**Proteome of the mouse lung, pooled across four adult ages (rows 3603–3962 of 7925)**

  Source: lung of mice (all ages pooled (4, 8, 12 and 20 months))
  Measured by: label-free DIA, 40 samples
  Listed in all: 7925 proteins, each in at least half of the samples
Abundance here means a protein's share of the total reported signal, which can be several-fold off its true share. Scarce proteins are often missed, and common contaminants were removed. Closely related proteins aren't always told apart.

Ptpn9 (Tyrosine-protein phosphatase non-receptor type 9): 18 ppm; Slc12a9 (Solute carrier family 12 member 9): 18 ppm; Snx17 (Sorting nexin-17): 18 ppm; Faf1 (FAS-associated factor 1): 18 ppm; Atpif1 (ATP synthase F1 subunit epsilon): 18 ppm, found in 36 of 40; Htatsf1 (17S U2 SnRNP complex component HTATSF1): 18 ppm; Ppfia1 (Ppfia1 protein): 18 ppm; Cwf19l2 (CWF19-like protein 2): 18 ppm; Pofut2 (GDP-fucose protein O-fucosyltransferase 2): 18 ppm; Vamp7 (Vesicle-associated membrane protein 7): 18 ppm; Nostrin (Nostrin): 18 ppm; Ap3s1 (AP-3 complex subunit sigma-1): 18 ppm; Emp2 (Epithelial membrane protein 2): 18 ppm, found in 36 of 40; Cdk11b (Cyclin-dependent kinase 11B): 18 ppm; Cpne6 (Copine-6): 18 ppm, found in 39 of 40; Nfyc (Nuclear transcription factor Y subunit gamma): 18 ppm; Hykk (Hydroxylysine kinase): 18 ppm; Bud31 (Protein BUD31 homolog): 18 ppm; Gng10 (Guanine nucleotide-binding protein G(I)/G(S)/G(O) subunit gamma-10): 18 ppm; Nol10 (Nucleolar protein 10): 18 ppm.
Pym1 (Partner of Y14 and mago): 18 ppm; Cbfb (Core-binding factor subunit beta): 18 ppm, found in 37 of 40; Dis3 (Exosome complex exonuclease RRP44): 18 ppm; Ttc39b (Tetratricopeptide repeat protein 39B): 18 ppm; Trabd (TraB domain-containing protein): 18 ppm; Nfu1 (NFU1 iron-sulfur cluster scaffold homolog, mitochondrial): 18 ppm; Gabpa (GA-binding protein alpha chain): 18 ppm; Stat6 (Signal transducer and transcription activator 6): 18 ppm; Neb (Nebulin): 18 ppm, found in 38 of 40; Msrb2 (Methionine-R-sulfoxide reductase B2, mitochondrial): 18 ppm; Anapc2 (Anaphase-promoting complex subunit 2): 18 ppm; Clasp1 (CLIP-associating protein 1): 18 ppm; Hbb-y (Hemoglobin subunit epsilon-Y2): 18 ppm, found in 34 of 40; Ccdc93 (Coiled-coil domain-containing protein 93): 18 ppm; Jpt2 (Jupiter microtubule associated homolog 2): 18 ppm; Brcc3 (Lys-63-specific deubiquitinase BRCC36): 18 ppm; Mindy2 (Ubiquitin carboxyl-terminal hydrolase MINDY-2): 18 ppm; Osbpl6 (Oxysterol-binding protein-related protein 6): 18 ppm; Anxa8 (Annexin A8): 18 ppm; Tmem245 (Transmembrane protein 245): 18 ppm.
Caskin2 (Caskin-2): 18 ppm; Ppat (Amidophosphoribosyltransferase): 18 ppm; Fzd7 (Frizzled-7): 18 ppm; Surf1 (Surfeit locus protein 1): 18 ppm; Cstf3 (Cleavage stimulation factor subunit 3): 18 ppm; Stag2 (Cohesin subunit SA-2): 18 ppm; Ttc1 (Tetratricopeptide repeat protein 1): 18 ppm; Slc2a3 (Solute carrier family 2, facilitated glucose transporter member 3): 18 ppm; Atl2 (Atlastin-2): 18 ppm; Cfap36 (Cilia- and flagella-associated protein 36): 18 ppm; Degs1 (Sphingolipid delta(4)-desaturase DES1): 18 ppm; Mfn1 (Mitofusin-1): 17 ppm; Tubal3 (Tubulin alpha chain-like 3): 17 ppm, found in 20 of 40; Fhl3 (Four and a half LIM domains protein 3): 17 ppm; Tmem167a (Protein kish-A): 17 ppm; Znf512 (Zinc finger protein 512): 17 ppm; Adrb2 (Beta-2 adrenergic receptor): 17 ppm; Lancl2 (LanC-like protein 2): 17 ppm; Pin4 (Peptidyl-prolyl cis-trans isomerase NIMA-interacting 4): 17 ppm; Dysf (Dysferlin): 17 ppm.
Erg (Transcriptional regulator ERG): 17 ppm; Pde12 (2',5'-phosphodiesterase 12): 17 ppm; Fkbp11 (Peptidyl-prolyl cis-trans isomerase FKBP11): 17 ppm; Arhgap29 (Rho GTPase-activating protein 29): 17 ppm; Lman2l (VIP36-like protein): 17 ppm; Dbn1 (Drebrin): 17 ppm; Cwc15 (Spliceosome-associated protein CWC15 homolog): 17 ppm; Crym (Ketimine reductase mu-crystallin): 17 ppm; Erc1 (ELKS/Rab6-interacting/CAST family member 1): 17 ppm; Fuom (Fucose mutarotase): 17 ppm; Vps53 (Vacuolar protein sorting-associated protein 53 homolog): 17 ppm; Tcn2 (Transcobalamin-2): 17 ppm; Ctcf (Transcriptional repressor CTCF): 17 ppm; Vps39 (Vam6/Vps39-like protein): 17 ppm; Fxyd5 (FXYD domain-containing ion transport regulator 5): 17 ppm; Gosr2 (Golgi SNAP receptor complex member 2): 17 ppm; Nf1 (Neurofibromin): 17 ppm; Eif2b3 (Eukaryotic translation initiation factor 2B, subunit 3): 17 ppm; Tmem204 (Transmembrane protein 204): 17 ppm; Mid1ip1 (Mid1-interacting protein 1): 17 ppm.
Fam114a1 (Protein Noxp20): 17 ppm; Ap1g2 (AP-1 complex subunit gamma-like 2): 17 ppm; Gpaa1 (GPI-anchor transamidase component GPAA1): 17 ppm; Ppie (Peptidyl-prolyl cis-trans isomerase E): 17 ppm; Snap47 (Synaptosomal-associated protein 47): 17 ppm; Dcaf7 (DDB1- and CUL4-associated factor 7): 17 ppm; Agl (Glycogen debrancher): 17 ppm; Cfhr4 (Complement factor H-related 4): 17 ppm; Arhgef18 (Rho guanine nucleotide exchange factor 18): 17 ppm; Rabggta (Geranylgeranyl transferase type-2 subunit alpha): 17 ppm; Ndufaf2 (NADH dehydrogenase [ubiquinone] 1 alpha subcomplex assembly factor 2): 17 ppm; Kif13a (Kinesin-like protein KIF13A): 17 ppm; Eif4e3 (Eukaryotic translation initiation factor 4E type 3): 17 ppm; Xpo5 (Exportin-5): 17 ppm; Synj1 (Synaptojanin-1): 17 ppm; Hypk (Huntingtin-interacting protein K): 17 ppm; Vps37a (Vacuolar protein sorting-associated protein 37A): 17 ppm; Sema7a (Semaphorin-7A): 17 ppm; Vps52 (Vacuolar protein sorting-associated protein 52 homolog): 17 ppm; Nras (GTPase NRas): 17 ppm.
Fyco1 (FYVE and coiled-coil domain-containing protein 1): 17 ppm; Trappc2 (Trafficking protein particle complex subunit 2): 17 ppm; Ube3a (Ubiquitin-protein ligase E3A): 17 ppm; Eif2d (Eukaryotic translation initiation factor 2D): 17 ppm; Bag2 (BAG family molecular chaperone regulator 2): 17 ppm; Lgalsl (Galectin-related protein): 17 ppm; Col15a1 (Collagen alpha-1(XV) chain): 17 ppm; Yipf6 (Protein YIPF6): 17 ppm; Atp1a3 (Sodium/potassium-transporting ATPase subunit alpha-3): 17 ppm, found in 39 of 40; Fbxl20 (F-box/LRR-repeat protein 20): 17 ppm; Ift74 (Intraflagellar transport protein 74 homolog): 17 ppm, found in 39 of 40; Acp5 (Tartrate-resistant acid phosphatase type 5): 17 ppm; Aifm2 (Ferroptosis suppressor protein 1): 17 ppm; Gtpbp4 (GTP-binding protein 4): 17 ppm; Rasa1 (RAS p21 protein activator 1): 17 ppm; Endog (Endonuclease G, mitochondrial): 17 ppm; Ptprg (Receptor-type tyrosine-protein phosphatase gamma): 17 ppm; Chpt1 (Cholinephosphotransferase 1): 17 ppm; Abr (Active breakpoint cluster region-related protein): 17 ppm; Sec24a (Protein transport protein Sec24A): 17 ppm.
Abat (4-aminobutyrate aminotransferase, mitochondrial): 17 ppm; Snf8 (Vacuolar-sorting protein SNF8): 17 ppm; Hbb-b2 (Hemoglobin subunit beta-2): 17 ppm, found in 39 of 40; Scaf4 (SR-related and CTD-associated factor 4): 17 ppm; Sigirr (Single Ig IL-1-related receptor): 17 ppm; Myd88 (Myeloid differentiation primary response protein MyD88): 17 ppm; Arhgef15 (Rho guanine nucleotide exchange factor 15): 17 ppm; Pdia5 (Protein disulfide-isomerase A5): 17 ppm; Galns (N-acetylgalactosamine-6-sulfatase): 17 ppm; Braf (Serine/threonine-protein kinase B-raf): 17 ppm; Gstm7 (Glutathione S-transferase Mu 7): 17 ppm; Marcksl1 (MARCKS-related protein): 17 ppm; Agt (Angiotensinogen): 17 ppm; Mmaa (Methylmalonic aciduria type A homolog, mitochondrial): 17 ppm; Tmem254 (Transmembrane protein 254): 17 ppm, found in 39 of 40; Cdkl5 (Cyclin-dependent kinase-like 5): 17 ppm; Gne (Bifunctional UDP-N-acetylglucosamine 2-epimerase/N-acetylmannosamine kinase): 17 ppm; Msi2 (RNA-binding protein Musashi homolog 2): 17 ppm; Ube2h (Ubiquitin-conjugating enzyme E2 H): 17 ppm; Prkab1 (5'-AMP-activated protein kinase subunit beta-1): 17 ppm.
Mrpl17 (Large ribosomal subunit protein bL17m): 17 ppm; Fhip2a (FHF complex subunit HOOK interacting protein 2A): 17 ppm; Gna14 (Guanine nucleotide-binding protein subunit alpha-14): 17 ppm; Serpina3m (Serine protease inhibitor A3M): 17 ppm; Zc3h18 (Zinc finger CCCH domain-containing protein 18): 17 ppm; Dhx29 (ATP-dependent RNA helicase DHX29): 17 ppm; Slc2a1 (Solute carrier family 2, facilitated glucose transporter member 1): 17 ppm, found in 39 of 40; Prcp (Lysosomal Pro-X carboxypeptidase): 17 ppm; Nup214 (Nuclear pore complex protein Nup214): 17 ppm; Chkb (Choline/ethanolamine kinase): 17 ppm; Ccdc124 (Coiled-coil domain-containing protein 124): 17 ppm; Rab34 (Ras-related protein Rab-34): 17 ppm; Pcdhgc3 (Protocadherin gamma C3): 17 ppm; Fip1l1 (Pre-mRNA 3'-end-processing factor FIP1): 17 ppm; Ado (2-aminoethanethiol dioxygenase): 17 ppm; Mark2 (Serine/threonine-protein kinase MARK2): 17 ppm; Hspbp1 (Hsp70-binding protein 1): 17 ppm; Osbpl2 (Oxysterol-binding protein-related protein 2): 17 ppm; Nxf1 (Nuclear RNA export factor 1): 17 ppm; Nln (Neurolysin, mitochondrial): 17 ppm.
Pip4k2a (Phosphatidylinositol 5-phosphate 4-kinase type-2 alpha): 16 ppm; Ccdc9 (Coiled-coil domain-containing protein 9): 16 ppm; Ampd2 (AMP deaminase 2): 16 ppm; Cd5l (CD5 antigen-like): 16 ppm; Vipr2 (Vasoactive intestinal polypeptide receptor 2): 16 ppm; Map4k2 (Mitogen-activated protein kinase kinase kinase kinase 2): 16 ppm; Tmem176b (Transmembrane protein 176B): 16 ppm; Commd9 (COMM domain-containing protein 9): 16 ppm; Eipr1 (EARP and GARP complex-interacting protein 1): 16 ppm; Ppp3cb (Serine/threonine-protein phosphatase 2B catalytic subunit beta isoform): 16 ppm; Osbpl8 (Oxysterol-binding protein-related protein 8): 16 ppm; Tie1 (Tyrosine-protein kinase receptor Tie-1): 16 ppm; Supt6h (Transcription elongation factor SPT6): 16 ppm; Slc27a1 (Long-chain fatty acid transport protein 1): 16 ppm; Vac14 (Protein VAC14 homolog): 16 ppm; Txlna (Alpha-taxilin): 16 ppm; Nacc1 (Nucleus accumbens-associated protein 1): 16 ppm; Fuca1 (Tissue alpha-L-fucosidase): 16 ppm; Syvn1 (E3 ubiquitin-protein ligase synoviolin): 16 ppm; Abcd1 (ATP-binding cassette sub-family D member 1): 16 ppm.
Dip2b (Disco-interacting protein 2 homolog B): 16 ppm; Ppox (Protoporphyrinogen oxidase): 16 ppm; Abhd5 (1-acylglycerol-3-phosphate O-acyltransferase ABHD5): 16 ppm; Pik3r1 (Phosphatidylinositol 3-kinase regulatory subunit alpha): 16 ppm; Washc1 (WASH complex subunit 1): 16 ppm; Dpagt1 (UDP-N-acetylglucosamine--dolichyl-phosphate N-acetylglucosaminephosphotransferase): 16 ppm; Mtm1 (Myotubularin): 16 ppm; Plaur (Urokinase plasminogen activator surface receptor): 16 ppm; Yipf3 (Protein YIPF3): 16 ppm; Sting1 (Stimulator of interferon genes protein): 16 ppm; Pggt1b (Geranylgeranyl transferase type-1 subunit beta): 16 ppm; Dab2 (Disabled homolog 2): 16 ppm; Nup54 (Nuclear pore complex protein Nup54): 16 ppm; Tmem106b (Transmembrane protein 106B): 16 ppm; Fahd1 (Oxaloacetate tautomerase FAHD1, mitochondrial): 16 ppm; Tmem256 (Transmembrane protein 256): 16 ppm; Nkain4 (Sodium/potassium-transporting ATPase subunit beta-1-interacting protein 4): 16 ppm; Arhgap30 (Rho GTPase-activating protein 30): 16 ppm; Tnpo2 (Transportin-2): 16 ppm; Ccdc90b (Coiled-coil domain-containing protein 90B, mitochondrial): 16 ppm.
Seh1l (Nucleoporin SEH1): 16 ppm; Xrn1 (5'-3' exoribonuclease 1): 16 ppm; Yy1 (Transcriptional repressor protein YY1): 16 ppm; Retnla (Resistin-like alpha): 16 ppm; Rab3a (Ras-related protein Rab-3A): 16 ppm; Ctbs (Di-N-acetylchitobiase): 16 ppm; Nadk (NAD kinase): 16 ppm; Dmtn (Dematin): 16 ppm; Maip1 (m-AAA protease-interacting protein 1, mitochondrial): 16 ppm; Pdp1 ([Pyruvate dehydrogenase [acetyl-transferring]]-phosphatase 1, mitochondrial): 16 ppm; Strn4 (Striatin-4): 16 ppm; Sbf1 (Myotubularin-related protein 5): 16 ppm; Trim56 (E3 ubiquitin-protein ligase TRIM56): 16 ppm; Ctu2 (Cytoplasmic tRNA 2-thiolation protein 2): 16 ppm; Irf2bpl (Probable E3 ubiquitin-protein ligase IRF2BPL): 16 ppm; Akt1s1 (Proline-rich AKT1 substrate 1): 16 ppm; Adhfe1 (Hydroxyacid-oxoacid transhydrogenase, mitochondrial): 16 ppm; Mtmr9 (Myotubularin-related protein 9): 16 ppm; Rrm1 (Ribonucleoside-diphosphate reductase large subunit): 16 ppm; Rpa1 (Replication protein A 70 kDa DNA-binding subunit): 16 ppm.
Trim47 (E3 ubiquitin-protein ligase TRIM47): 16 ppm; Vps33a (Vacuolar protein sorting-associated protein 33A): 16 ppm; Abcb7 (Iron-sulfur clusters transporter ABCB7, mitochondrial): 16 ppm; Acad11 (Acyl-CoA dehydrogenase family member 11): 16 ppm; Nub1 (NEDD8 ultimate buster 1): 16 ppm; Urah (5-hydroxyisourate hydrolase): 16 ppm; Selenop (Selenoprotein P): 16 ppm; Wdr91 (WD repeat-containing protein 91): 16 ppm; Fadd (FAS-associated death domain protein): 16 ppm; Ncf4 (Neutrophil cytosol factor 4): 16 ppm; Crnkl1 (Crooked neck-like protein 1): 16 ppm; Myl1 (Myosin light chain 1/3, skeletal muscle isoform): 16 ppm, found in 37 of 40; Stx5 (Syntaxin-5): 16 ppm; Mybpc1 (Myosin-binding protein C, slow-type): 16 ppm, found in 30 of 40; Hint3 (Adenosine 5'-monophosphoramidase HINT3): 16 ppm; Cnrip1 (CB1 cannabinoid receptor-interacting protein 1): 16 ppm; Zbtb8os (Protein archease): 16 ppm; Pabpc4 (Polyadenylate-binding protein): 16 ppm; Usp15 (Ubiquitin carboxyl-terminal hydrolase 15): 16 ppm; Arhgap35 (Rho GTPase-activating protein 35): 16 ppm.
Vps35l (VPS35 endosomal protein-sorting factor-like): 16 ppm; Rpa2 (Replication protein A 32 kDa subunit): 16 ppm; Piezo1 (Piezo-type mechanosensitive ion channel component 1): 16 ppm; Flad1 (FAD synthase): 16 ppm; Stambp (STAM-binding protein): 16 ppm; Sash3 (SAM and SH3 domain-containing protein 3): 16 ppm; Ccdc50 (Coiled-coil domain-containing protein 50): 16 ppm; Fntb (Protein farnesyltransferase subunit beta): 16 ppm; Ate1 (Arginyl-tRNA--protein transferase 1): 16 ppm; Becn1 (Beclin-1): 16 ppm; Larp1 (La-related protein 1): 16 ppm; Lactb (Serine beta-lactamase-like protein LACTB, mitochondrial): 16 ppm; Cimip2b (Ciliary microtubule inner protein 2B): 16 ppm; Gp5 (Platelet glycoprotein V): 16 ppm; Ddx47 (Probable ATP-dependent RNA helicase DDX47): 16 ppm; Tmsb10 (Thymosin beta-10): 16 ppm; Sltm (SAFB-like transcription modulator): 16 ppm; B4galnt1 (Beta-1,4 N-acetylgalactosaminyltransferase 1): 16 ppm; Dennd2b (DENN domain-containing protein 2B): 16 ppm; Lztfl1 (Leucine zipper transcription factor-like protein 1): 16 ppm.
Papss1 (Bifunctional 3'-phosphoadenosine 5'-phosphosulfate synthase 1): 16 ppm; Bzw2 (eIF5-mimic protein 1): 16 ppm; Aup1 (Lipid droplet-regulating VLDL assembly factor AUP1): 16 ppm; C2cd2 (C2 domain-containing protein 2): 16 ppm; Igf1r (Insulin-like growth factor 1 receptor): 16 ppm; Ripk4 (Receptor-interacting serine/threonine-protein kinase 4): 16 ppm; Tnfrsf1a (Tumor necrosis factor receptor superfamily member 1A): 16 ppm, found in 36 of 40; Cpsf2 (Cleavage and polyadenylation specificity factor subunit 2): 16 ppm; Larp7 (La-related protein 7): 15 ppm; Arhgap27 (Rho GTPase-activating protein 27): 15 ppm; Rasgrp2 (RAS guanyl-releasing protein 2): 15 ppm; Gab1 (GRB2-associated-binding protein 1): 15 ppm; Smarce1 (SWI/SNF-related matrix-associated actin-dependent regulator of chromatin subfamily E member 1): 15 ppm; Dynlt1 (Dynein light chain Tctex-type 1): 15 ppm; Luzp1 (Leucine zipper protein 1): 15 ppm; Cyp4f3 (Cytochrome P450 4F3): 15 ppm; Snap29 (Synaptosomal-associated protein 29): 15 ppm; Nop16 (Nucleolar protein 16): 15 ppm; Abca8b (ABC-type organic anion transporter ABCA8B): 15 ppm; Sp110 (Sp110 nuclear body protein): 15 ppm.
Dcakd (Dephospho-CoA kinase domain-containing protein): 15 ppm; Grap (GRB2-related adapter protein): 15 ppm; Adi1 (Acireductone dioxygenase): 15 ppm; Il6st (Interleukin-6 receptor subunit beta): 15 ppm; Anapc4 (Anaphase-promoting complex subunit 4): 15 ppm; Nasp (Nuclear autoantigenic sperm protein): 15 ppm; C8a (Complement component C8 alpha chain): 15 ppm; Timm17b (Mitochondrial import inner membrane translocase subunit Tim17-B): 15 ppm; Wbp11 (WW domain-binding protein 11): 15 ppm; Pcyox1l (Prenylcysteine oxidase 1-like): 15 ppm; Gnpat (Dihydroxyacetone phosphate acyltransferase): 15 ppm; Tsfm (Elongation factor Ts, mitochondrial): 15 ppm; Golt1b (Vesicle transport protein GOT1B): 15 ppm; Osbpl5 (Oxysterol-binding protein-related protein 5): 15 ppm; Pip5k1c (Phosphatidylinositol 4-phosphate 5-kinase type-1 gamma): 15 ppm; Smad4 (Mothers against decapentaplegic homolog 4): 15 ppm; Keap1 (Kelch-like ECH-associated protein 1): 15 ppm; Gopc (Golgi-associated PDZ and coiled-coil motif-containing protein): 15 ppm; Ssh3 (Protein phosphatase Slingshot homolog 3): 15 ppm; Tubg1 (Tubulin gamma-1 chain): 15 ppm.
Gamt (Guanidinoacetate N-methyltransferase): 15 ppm; Gdpgp1 (GDP-D-glucose phosphorylase 1): 15 ppm; Cutc (Copper homeostasis protein cutC homolog): 15 ppm; Shmt1 (Serine hydroxymethyltransferase, cytosolic): 15 ppm; Map2k4 (Dual specificity mitogen-activated protein kinase kinase 4): 15 ppm; Spryd4 (SPRY domain-containing protein 4): 15 ppm, found in 33 of 40; Scyl1 (N-terminal kinase-like protein): 15 ppm; Srp19 (Signal recognition particle 19 kDa protein): 15 ppm; Aldh1a2 (Retinal dehydrogenase 2): 15 ppm; Ppp4c (Serine/threonine-protein phosphatase 4 catalytic subunit): 15 ppm; Lama2 (Laminin subunit alpha-2): 15 ppm; Ms4a1 (B-lymphocyte antigen CD20): 15 ppm; C9 (Complement component C9): 15 ppm; Inpp1 (Inositol polyphosphate 1-phosphatase): 15 ppm; Arr3 (Arrestin-C): 15 ppm; Slc7a6 (Y+L amino acid transporter 2): 15 ppm; Deptor (DEP domain-containing mTOR-interacting protein): 15 ppm; Dnajc1 (DnaJ homolog subfamily C member 1): 15 ppm; Iyd (Iodotyrosine deiodinase 1): 15 ppm, found in 39 of 40; Dgkz (Diacylglycerol kinase zeta): 15 ppm.
Gba1 (Lysosomal acid glucosylceramidase): 15 ppm; Dgkh (Diacylglycerol kinase eta): 15 ppm; Igkv8-28 (Immunoglobulin kappa variable 8-28): 15 ppm; Dip2a (Disco-interacting protein 2 homolog A): 15 ppm; Uqcc2 (Ubiquinol-cytochrome c reductase complex assembly factor 2): 15 ppm; Stk3 (Serine/threonine-protein kinase 3): 15 ppm; Hspb2 (Heat shock protein beta-2): 15 ppm, found in 37 of 40; Hycc1 (Hyccin): 15 ppm; Ggh (Gamma-glutamyl hydrolase): 15 ppm; Gpld1 (Phosphatidylinositol-glycan-specific phospholipase D): 15 ppm; Dhodh (Dihydroorotate dehydrogenase (quinone), mitochondrial): 15 ppm; Ighv1-78 (Immunoglobulin heavy variable 1-78): 15 ppm, found in 29 of 40; Q9D937 (Uncharacterized protein C11orf98 homolog): 15 ppm; Nup88 (Nuclear pore complex protein Nup88): 15 ppm; Tbc1d5 (TBC1 domain family member 5): 15 ppm; Amph (Amphiphysin): 15 ppm; Jph2 (Junctophilin-2): 15 ppm; Kiaa0513 (Uncharacterized protein KIAA0513): 15 ppm; Gtf2f1 (General transcription factor IIF subunit 1): 15 ppm; Gimap1 (GTPase IMAP family member 1): 15 ppm.
Exog (Nuclease EXOG, mitochondrial): 15 ppm; Ccdc25 (Coiled-coil domain-containing protein 25): 15 ppm, found in 39 of 40; Ctla2a (Protein CTLA-2-alpha): 15 ppm; Fryl (FRY-like transcription coactivator): 15 ppm; Cherp (Calcium homeostasis endoplasmic reticulum protein): 15 ppm; Kif1b (Kinesin-like protein KIF1B): 15 ppm; Fam89b (Leucine repeat adapter protein 25): 15 ppm; Gfod1 (Glucose-fructose oxidoreductase domain-containing protein 1): 15 ppm; Uap1 (UDP-N-acetylhexosamine pyrophosphorylase): 15 ppm; Phf2 (Lysine-specific demethylase PHF2): 15 ppm; Gnmt (Glycine N-methyltransferase): 15 ppm; Habp2 (Factor VII-activating protease): 15 ppm; Manba (Beta-mannosidase): 15 ppm; Btd (Biotinidase): 15 ppm; Hmgcs1 (Hydroxymethylglutaryl-CoA synthase, cytoplasmic): 15 ppm; Nup133 (Nuclear pore complex protein Nup133): 15 ppm; Slit3 (Slit homolog 3 protein): 15 ppm; Grcc10 (Protein C10): 15 ppm; Sfxn5 (Sideroflexin-5): 15 ppm; Cpped1 (Serine/threonine-protein phosphatase CPPED1): 15 ppm.